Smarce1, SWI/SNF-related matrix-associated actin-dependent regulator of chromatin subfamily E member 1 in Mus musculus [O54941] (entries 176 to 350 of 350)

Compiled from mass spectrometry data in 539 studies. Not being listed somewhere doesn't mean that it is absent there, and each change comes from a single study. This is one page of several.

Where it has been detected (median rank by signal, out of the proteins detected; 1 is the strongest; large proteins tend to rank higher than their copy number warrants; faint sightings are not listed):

  Paneth cells (Mus musculus with Salmonella enterica) | rank 2000 of 4600 (1 study)
  C2C12 cells | rank 2400 of 6100 (2 studies, 2300 to 2400)
  lung tumor-derived cells | rank 1400 of 2000 (1 study)
  bone marrow | rank 2000 of 4400 (4 studies, 1400 to 3100)
  midbrain | rank 2200 of 5100 (1 study)
  immortalized bone marrow-derived macrophages | rank 2000 of 4400 (5 studies, 1600 to 3300)
  colon | rank 2400 of 6100 (6 studies, 1900 to 4500)
  LM3 cells | rank 2400 of 5800 (1 study)
  bone marrow-derived dendritic cells | rank 1800 of 3200 (1 study)
  immortalized macrophages | rank 1900 of 3400 (2 studies, 1300 to 2400)
  alveolar type 2 cells | rank 1900 of 3700 (1 study)
  sublingual gland | rank 2000 of 3900 (1 study)
  epididymal white adipose tissue | rank 2500 of 6200 (3 studies, 1600 to 3700)
  RAW264.7 cells (Mus musculus with Streptococcus suis) | rank 1700 of 2800 (1 study)
  testis | rank 2700 of 6600 (6 studies, 1900 to 3900)
  primary neurons | rank 3200 of 9200 (1 study)
  neural retina | rank 2600 of 6200 (2 studies, 1500 to 3700)
  large intestine | rank 2800 of 7300 (1 study)
  CGR8 cells | rank 2600 of 6000 (1 study)
  small intestine epithelium | rank 2200 of 4200 (2 studies, 1600 to 2800)
  skeletal muscle | rank 2400 of 5200 (4 studies, 1900 to 3900)
  Pfa1 embryonic fibroblasts | rank 1800 of 2800 (1 study)
  brain endothelial cells | rank 2500 of 5500 (3 studies, 1900 to 3900)
  tenocytes | rank 2700 of 6200 (1 study)
  osteoclasts | rank 2000 of 3400 (1 study)
  cecum | rank 2200 of 4200 (1 study)
  γδT17 cells | rank 2700 of 6100 (1 study)
  kidney | rank 2800 of 6600 (12 studies, middle half 2400 to 3300)
  thoracic aorta | rank 3100 of 7900 (1 study)
  NCU10K cells | rank 2100 of 3600 (1 study)
  liver sinusoidal endothelial cells | rank 2800 of 6500 (1 study)
  NSC-34 cells | rank 2800 of 6300 (1 study)
  Hoxb8-derived macrophages | rank 2500 of 5100 (2 studies, 2400 to 2600)
  hepatocytes | rank 2900 of 6600 (3 studies, 2700 to 3200)
  sciatic nerve | rank 3000 of 7000 (3 studies, 2600 to 3200)
  lung fibroblasts | rank 3000 of 7100 (1 study)
  oocytes | rank 2200 of 3700 (3 studies, 2000 to 2200)
  stomach | rank 3100 of 7700 (3 studies, 2300 to 3400)
  gonadal white adipocytes | rank 3100 of 7600 (1 study)
  striatum | rank 2800 of 6100 (6 studies, 550 to 3900)
  liver endothelial cells | rank 2300 of 4100 (1 study)
  heart left ventricle | rank 2600 of 5100 (2 studies, 2600 to 2700)
  hippocampus | rank 2900 of 5900 (18 studies, middle half 2500 to 3400)
  full-grown oocytes | rank 2400 of 4200 (1 study)
  hypothalamus | rank 2900 of 6200 (4 studies, 2100 to 4400)
  submandibular gland | rank 2300 of 3900 (1 study)
  cortex | rank 2800 of 5400 (2 studies, 2700 to 2900)
  aorta | rank 2600 of 4600 (2 studies, 2400 to 2700)
  heart | rank 2600 of 4800 (5 studies, 1800 to 3600)
  left atrium | rank 2800 of 5500 (1 study)
  GT1-7 cells | rank 2500 of 4200 (1 study)
  brain | rank 3000 of 5900 (28 studies, middle half 2400 to 3500)
  back skin | rank 2400 of 3600 (1 study)
  calvarial osteoblasts | rank 2800 of 4800 (1 study)
  brown adipose tissue | rank 2900 of 5300 (6 studies, 220 to 4100)
  pancreas | rank 3400 of 7400 (2 studies, 3200 to 3700)
  visceral adipose tissue | rank 3200 of 6300 (2 studies, 2200 to 4200)
  cortico-hippocampal neurons | rank 2600 of 4000 (1 study)
  gastric epithelial cells | rank 2700 of 4400 (1 study)
  astrocytes | rank 3400 of 6800 (2 studies, 1800 to 5000)
  colon (Mus musculus with Citrobacter rodentium) | rank 2800 of 4700 (1 study)
  thalamus | rank 3900 of 8800 (1 study)
  subcutaneous adipose tissue | rank 3300 of 6200 (2 studies, 2400 to 4200)
  left ventricle | rank 3000 of 4900 (1 study)
  cultured hippocampal neurons | rank 2800 of 4400 (1 study)
  right ventricle | rank 3100 of 5100 (1 study)
  MIN6 cells | rank 3300 of 5600 (2 studies, 1800 to 4700)
  blood myeloid cells | rank 3400 of 6000 (1 study)
  kidney tubules | rank 3400 of 6100 (2 studies, 3000 to 3800)
  liver | rank 3400 of 6000 (39 studies, middle half 3000 to 3900)
  bEnd.3 cells | rank 3200 of 5300 (2 studies, 3200 to 3300)
  prefrontal cortex | rank 3400 of 5700 (2 studies, 3300 to 3500)
  right atrium | rank 3400 of 5500 (2 studies, 2900 to 3800)
  gonadal adipose tissue | rank 3700 of 6400 (1 study)
  subcutaneous white adipose tissue | rank 3600 of 6100 (3 studies, 1700 to 4000)
  N9 microglia | rank 3700 of 6300 (1 study)
  pericytes | rank 3300 of 5000 (1 study)
  adipose tissue | rank 3800 of 6500 (1 study)
  hippocampal neurons | rank 4100 of 7300 (2 studies, 3600 to 4600)
  spinal cord | rank 4100 of 6900 (1 study)
  MH22a cells | rank 3900 of 6300 (1 study)
  cortical astrocytes | rank 4100 of 6500 (1 study)
  nucleus accumbens | rank 3800 of 5400 (1 study)

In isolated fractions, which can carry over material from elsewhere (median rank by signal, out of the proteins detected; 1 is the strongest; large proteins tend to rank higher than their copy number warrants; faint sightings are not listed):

  embryonic fibroblasts, chromatin gradient fraction 2 | rank 44 of 1900 (1 study)
  embryonic fibroblasts, chromatin gradient fraction 4 | rank 150 of 1900 (1 study)
  brain, pericentric heterochromatin | rank 200 of 2800 (1 study)
  embryonic stem cells, nucleus | rank 280 of 4900 (2 studies, 250 to 320)
  prostate dorsolateral lobe, extracellular matrix | rank 180 of 1200 (1 study)
  striatum, synaptosomes | rank 470 of 7800 (1 study)
  brain, nucleus | rank 310 of 3100 (1 study)
  C2C12 cells, nucleus | rank 430 of 5800 (1 study)
  embryonic stem cells, acid-extracted histones | rank 200 of 1200 (1 study)
  forebrain excitatory neurons, nucleus | rank 290 of 2100 (1 study)
  liver, pericentric heterochromatin | rank 310 of 2100 (1 study)
  embryonic stem cells, nuclear extract | rank 390 of 3200 (2 studies)
  embryonic stem cells, mitotic chromosomes | rank 400 of 3100 (1 study)
  pluripotent stem cells, chromatin | rank 530 of 5600 (1 study)
  early differentiated embryonic stem cells, chromatin | rank 480 of 4200 (1 study)
  Neuro-2a cells, insoluble fraction | rank 220 of 800 (1 study)
  embryonic stem cells, chromatin | rank 610 of 3900 (4 studies, 540 to 680)
  epiblast stem cells, chromatin | rank 670 of 4000 (1 study)
  liver, nucleus | rank 610 of 2800 (1 study)
  pancreas, soluble fraction | rank 740 of 4000 (1 study)
  iKras PDAC cells, OOPS organic phase | rank 680 of 2600 (1 study)
  pachytene/diplotene/diakinesis spermatocytes, chromatin | rank 610 of 2000 (1 study)
  bone marrow, cytoplasm | rank 1300 of 7300 (1 study)
  bone marrow, membranes | rank 1700 of 8500 (1 study)
  kidney, nuclear extract | rank 1600 of 7200 (1 study)
  mesothelial cells, membranes | rank 1500 of 6000 (1 study)
  liver, nuclear extract | rank 1800 of 6500 (1 study)
  lung, nuclear extract | rank 2100 of 7400 (1 study)
  brain microvessels, microvascular fragments | rank 2400 of 9100 (1 study)

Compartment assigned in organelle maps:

  nucleus, including nuclear pore complex | cortical neurons
  nuclear pore complex/nuclear | primary neurons
  nucleus | liver
  nuclear chromatin | E14TG2a cells
  chromatin | E14TG2a cells

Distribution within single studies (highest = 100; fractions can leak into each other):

  kidney 100, brain 65, liver 36
  blastocyst 100, morula 48, 8-cell embryo 40, MII oocytes 37, down to 4-cell embryo 28
  microglia 100, cultured microglia 25, BV-2 cells 14
  small intestine 100, large intestine 85, kidney 81, stomach 72, down to skeletal muscle 42
  fractions of neural stem cells: nucleus 100, whole 18, cytosol 4
  fractions of 4T1 cells: small extracellular vesicles 100, large extracellular vesicles 64, 2800 g pellet 62, blebbisomes 13, down to motile vesicles 11

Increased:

  blastocyst vs full-grown oocyte, in blastocysts from C57BL/6J female x PWK/PhJ male mice, cultured in vitro from 8-cell embryos vs full-grown oocytes of C57BL/6J female mice: quantified only in Blastocyst (n=2)
  wild-type C. rodentium-attached cells (6 dpi) vs uninfected, in EpCAM+ colonic epithelial cells sorted from distal colon of C57BL/6 mice: 1.4x (n=3)
  CRM12 C. rodentium-attached cells (6 dpi) vs uninfected, in EpCAM+ colonic epithelial cells sorted from distal colon of C57BL/6 mice: 1.5x (n=3)
  CYLD-deficient vs wild-type, day 3 of reprogramming, in mouse embryonic fibroblasts and early iPSC colonies during reprogramming with Yamanaka factors: 1.7x (n=3)
  CYLD-deficient vs wild-type, day 4 of reprogramming, in mouse embryonic fibroblasts and early iPSC colonies during reprogramming with Yamanaka factors: 1.7x (n=3)
  LPS (6 h) vs untreated, in immortalized mouse macrophages (wild type): 1.8x (n=3)
  unilateral ureteral obstruction vs sham operation, in kidney of adult mice: 2x (n=5)
  CCl4 vs olive oil control, in liver of male C57BL/6 mice: 1.3x (n=3)
  low arginine vs normal arginine medium, both with GCN2iB, in mouse MBEC4 brain microvascular endothelial cells: 1.5x (n=3)
  4F mini-oocytes (day 21) vs in vivo fully grown oocytes, in oocyte-like cells (mini-oocytes) induced in culture from mouse embryonic stem cells vs fully grown oocytes collected from ovaries of mice: 6.9x (n=3)
  8F mini-oocytes (day 21) vs in vivo fully grown oocytes, in oocyte-like cells (mini-oocytes) induced in culture from mouse embryonic stem cells vs fully grown oocytes collected from ovaries of mice: 4.9x (n=3)
  24 h 2D culture of primary hepatocytes vs whole liver, in primary hepatocytes isolated from liver of adult male C57BL/6NTac mice and 2D-cultured vs liver of adult male C57BL/6NTac mice: 1.6x (n=8)

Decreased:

  anti-CD40 + IL-4 (40 h) vs naive, in B cells purified from lymph nodes of adult C57BL/6 mice: 1.6x (n=3)
  anti-IgM + anti-CD40 (40 h) vs naive, in B cells purified from lymph nodes of adult C57BL/6 mice: 1.6x (n=3)
  anti-IgM + anti-CD40 + IL-4 (40 h) vs naive, in B cells purified from lymph nodes of adult C57BL/6 mice: 1.8x (n=3)
  anti-IgM + IL-4 (40 h) vs naive, in B cells purified from lymph nodes of adult C57BL/6 mice: 1.8x (n=3)
  leukemia with heterozygous mutant IL7R vs control pro/pre-B cells, in sorted CD45-intermediate B220-intermediate IgM-negative pro- and pre-B cell precursors from bone marrow of mice: 1.5x (n=3)
  4 weeks vs 1 week of age, in brain of C57BL/6J mice: 1.8x (n=9)
  CD3/CD28 stimulation for 48 h vs not stimulated, Foxk1 knockout, in CD8+ T cells from wild-type mice: 1.6x (n=4)
  insulin glargine vs vehicle, in Atm knockout, in cerebellum of adult mice: 2.3x (n=3)
  ZNG1 mutant vs wild type, both with Beng50, in cultured mouse cells with mutant ZNG1 vs cultured mouse cells with wild-type ZNG1: 1.6x (n=4)
  day 3 vs day 0 of reprogramming, wild-type, in mouse embryonic fibroblasts and early iPSC colonies during reprogramming with Yamanaka factors: 1.9x (n=3)
  RAPIDASH eluate vs sucrose cushion pellet, in ribosome-associated proteins enriched by RAPIDASH from mouse E14 embryonic stem cells vs ribosome-containing sucrose cushion pellet from mouse E14 embryonic stem cells: 2.8x (n=3)
  Pam3CSK4 (100 ng/mL, 6 h) vs untreated, in immortalized bone-marrow-derived macrophages from mice: 1.5x (n=3)
  differentiated enterocyte-like state (Wnt inhibition with IWP-2) vs crypt-like state (Wnt stimulation with CHIR99021), in mini-gut organoids grown from mouse Lgr5+ intestinal stem cells in Matrigel: 1.5x (n=3)
  differentiated (Wnt inhibition, IWP-2) vs crypt-like (Wnt stimulation, CHIR99021), in mini-gut organoids grown in Matrigel from mouse Lgr5+ intestinal stem cells: 1.5x (n=3)
  4 weeks vs 1 week of age, in kidney of C57BL/6J mice: 2.3x (n=10)
  valinomycin with oleic acid vs valinomycin alone, in mouse NIH-3T3 fibroblasts: quantified only in Valinomycin (n=3)
  cycloheximide vs control, in mouse NIH/3T3 fibroblasts: 1.8x (n=4)
  postnatal day 15 vs day 10, in oocytes isolated from mouse ovaries: 2.7x (n=6)
  beta-cell Vps41 knockout vs floxed control, in pancreatic islets of female mice: 1.6x (n=3)
  ERK inhibitor (24 h) vs DMSO, in primary myoblasts isolated from mouse gastrocnemius muscle and expanded in culture: 1.6x (n=3)

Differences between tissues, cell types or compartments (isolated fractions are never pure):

  MoVes vs small EVs, in extracellular vesicles from mouse 4T1 breast cancer cells: 8x lower (n=3)
  MoVes vs large EVs, in extracellular vesicles from mouse 4T1 breast cancer cells: 6.7x lower (n=3)
  brain capillary fraction vs whole brain lysate, in Mus musculus: 3.1x higher (n=4)
  isolated brain endothelial cells vs full brain tissue, in Mus musculus: 2.3x higher (n=4)
  cerebellum vs frontal cortex, in Mus musculus: 1.5x higher (n=8)
  GFP-positive interneurons vs GFP-negative cells, both from sham mice, in Mus musculus: 1.6x higher (n=6)
  GFP-positive interneurons vs GFP-negative cells, both sham, in Mus musculus: 12x higher (n=6)
  dentate gyrus granule cells vs CA pyramidal cells, in Mus musculus: 2.4x higher (n=2)
  kidney vs brain, in Mus musculus: 1.5x higher (n=2)
  liver vs brain, in Mus musculus: 1.8x lower (n=2)
  nucleus vs whole cell input, in mouse neural stem cells: 5.4x higher (n=4)
  nucleus vs cytosol, in mouse neural stem cells: 23x higher (n=4)
  preCFU-E vs preMegE, both wild type, in Mus musculus: 1.6x lower (n=3)
  outer nuclear layer vs photoreceptor segments, in control mice, in Mus musculus: 22x higher (n=6)
  exosomes vs parental cell lysate, in Mus musculus T-cell blasts: 11x lower (n=3)
  TIS vs parental cell lysate, in Mus musculus T-cell blasts: 10x lower (n=3)
  exosomes vs parental cell lysate, in Mus musculus T-cell blasts: 4.5x lower (n=3)

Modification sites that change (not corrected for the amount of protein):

  S353 phosphorylation (O54941): LY2090314 (100 nM, 20 min) vs DMSO, in mouse 3T3-L1 adipocytes differentiated in culture: quantified only in DMSO control (n=4)
  S362 phosphorylation (O54941): insulin (100 nM, 10 min) vs no insulin, in dexamethasone-treated cells, in mouse 3T3-L1 adipocytes differentiated in culture: quantified only in dex insulin (n=4)
  T363 phosphorylation (O54941): quizartinib (24 h) vs untreated, in mouse Ba/F3 cells expressing FLT3-ITD with the insertion in the juxtamembrane domain: 3.3x higher (n=4)